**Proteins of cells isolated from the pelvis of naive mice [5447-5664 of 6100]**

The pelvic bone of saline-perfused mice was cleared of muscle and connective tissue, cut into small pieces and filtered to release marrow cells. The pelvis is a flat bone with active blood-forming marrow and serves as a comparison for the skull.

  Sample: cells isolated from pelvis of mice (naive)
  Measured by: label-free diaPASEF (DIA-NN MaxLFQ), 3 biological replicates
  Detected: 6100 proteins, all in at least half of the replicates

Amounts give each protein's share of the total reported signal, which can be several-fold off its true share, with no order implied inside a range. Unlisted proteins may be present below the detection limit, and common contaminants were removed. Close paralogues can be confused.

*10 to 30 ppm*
  Aars2
  Abca2
  Acp3
  Angel2
  Ankrd13d
  Ap4e1
  Avl9
  Borcs6
  Brpf1
  C2cd3
  Ccdc167
  Cebpz
  Ces1d
  Col15a1
  Cpsf4
  Ddx51
  Dennd4a
  Dgkg
  E2f2
  Fads2
  Fah
  Fcn1
  Gcfc2
  Gdpgp1
  Gramd1b
  Gramd4
  Gtf2e1
  Haus8
  Ighd
  Inf2
  Ing5
  Jaml
  Kcnip3
  Kdm2a
  Knstrn
  Kri1
  Lclat1
  Lilrb4a
  Med14
  Med22
  Micos10
  Mllt1
  Nfatc3
  Nob1
  Nr2c2
  Pabpc1l
  Pan2
  Papss1
  Parp9
  Pik3c3
  Pira12
  Pla2g4c
  Plxna1
  Pno1
  Polr1d
  Pomp
  Pon3
  Pop1
  Psen1
  Pwp2
  Rdh11
  Retreg3
  Ring1
  Rpl7l1
  Scnm1
  Scyl3
  Senp1
  Septin4
  Siglec10
  Slu7
  Smg6
  Smyd5
  Spag17
  St3gal5
  Tagln
  Tfdp1
  Tktl2
  Tmc6
  Trmt61a
  Uhrf2
  Utp3
  Vps13a
  Wdr11
  Yipf6

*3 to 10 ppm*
  A630001G21Rik
  Abcg3
  Actr8
  Adgre4
  Alg5
  Arhgap21
  Arhgap31
  Arhgef37
  Armc8
  Art4
  Aven
  Bach2
  Bcorl1
  Casc3
  Ccnd3
  Cdh11
  Cdk17
  Cds2
  Cep120
  Cep192
  Chd7
  Chlsn
  Chuk
  Clec5a
  Coa7
  Cog3
  Col5a1
  Cryzl2
  Csnk1d/Csnk1e
  Csrp3
  Cyp20a1
  Ddx59
  Dicer1
  Fdx1
  Fgfr1
  Fibp
  Foxp1
  Galm
  Gemin4
  Gfer
  Gja1
  Gm9733
  Gnpnat1
  Gpatch1
  Grcc10
  Gse1
  Hacd3
  Haus2
  Haus4
  Homer3
  Hpd
  Ift20
  Ighv1-31
  Il18
  Ing3
  Ints14
  Kdsr
  Kmt5a
  Kxd1
  Lias
  Lmf2
  Med31
  Mindy1
  Mindy2
  Mrpl22
  Mrpl23
  Mrpl32
  Mrpl48
  Mrps30
  Naa20
  Ndst2
  Ndufaf5
  Nedd1
  Nfam1
  Nfkb2
  Nol6
  Nol8
  Nt5e
  Nudt8
  Ogfrl1
  Pax5
  Paxx
  Pdrg1
  Pet117
  Pex11b
  Phc2
  Phka2
  Pik3cb
  Pogz
  Ppt2
  Q8VE95 – UPF0598 protein C8orf82 homolog
  Qtrt1
  Rad51
  Ralgapa1
  Rchy1
  Reep6
  Rel
  Resf1
  Rin1
  Rnase6
  Rnf10
  Rsrc1
  Rufy3
  Sdad1
  Serpina11
  Slc40a1
  Slc4a2
  Slc4a7
  Sowahc
  Suz12
  Tasor
  Timm17b
  Timp2
  Tle3
  Tmem192
  Tor2a
  Trak2
  Trim14
  Trim56
  Tstd3
  Ubr3
  Uckl1
  Unk
  Urb1
  Usp16
  Vps26c
  Vps28
  Yars2
  Ypel5
  Zbtb17
  Zfpl1
  Znf598
  Znf740
  Zswim8